# Igkv13-84 (Immunoglobulin kappa chain variable 13-84), Mus musculus

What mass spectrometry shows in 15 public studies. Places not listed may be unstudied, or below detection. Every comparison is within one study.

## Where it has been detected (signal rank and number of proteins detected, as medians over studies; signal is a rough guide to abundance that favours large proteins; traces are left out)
* blood plasma; no. 210 of 960 (5 studies, 170 to 480)
* blood plasma (Mus musculus with Candida albicans); no. 270 of 450 (1 study)
* urine; no. 340 of 640 (1 study)
* bloodstream-form parasites (Trypanosoma brucei brucei with Mus musculus); no. 1000 of 5300 (1 study)
* cerebrospinal fluid; no. 780 of 2000 (2 studies, 540 to 1000)
* colon; no. 3000 of 7500 (1 study)
* lung; no. 3300 of 6000 (2 studies, 1200 to 5300)
* intestine; no. 4000 of 8000 (1 study)
* intestinal epithelial cells; no. 3900 of 7300 (1 study)
* thoracic aorta; no. 4100 of 7900 (1 study)
* testis; no. 4500 of 8600 (1 study)
* stomach; no. 4700 of 7700 (1 study)

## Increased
* 12 days after Trypanosoma brucei brucei infection vs before infection, in control Black mice, in blood plasma of C57BL/6 (Black) mice: 18-fold (n=3)
* 12 days after Trypanosoma brucei brucei infection vs before infection, in haptoglobin-knockout mice, in blood plasma of haptoglobin-knockout mice: 25-fold (n=3)
* wild-type Citrobacter rodentium infection vs uninfected, in intestinal epithelial cells isolated from the colon of mice: 1.7-fold (n=2)